## RACGAP1 (Rac GTPase activating protein 1), Sus scrofa [ENSSSCP00000000230.5]

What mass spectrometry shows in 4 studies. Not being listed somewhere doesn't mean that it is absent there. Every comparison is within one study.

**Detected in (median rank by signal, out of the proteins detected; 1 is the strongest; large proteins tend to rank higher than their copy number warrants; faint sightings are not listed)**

- fermented sausage (Sus scrofa with Lactococcus lactis)  #250 of 1900 (1 study)
- longissimus dorsi muscle  #490 of 5100 (1 study)
- anterior pituitary cells  #1600 of 6400 (1 study)
- oocytes  #1000 of 1700 (1 study)

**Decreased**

- 6 months vs 0 months old, large-body Lijiang pigs [longissimus dorsi muscle of large-body Lijiang pigs]: 3.4x (n=3)
- 6 months vs 0 months old, small-body Lijiang pigs [longissimus dorsi muscle of small-body Lijiang pigs]: 2.1x (n=3)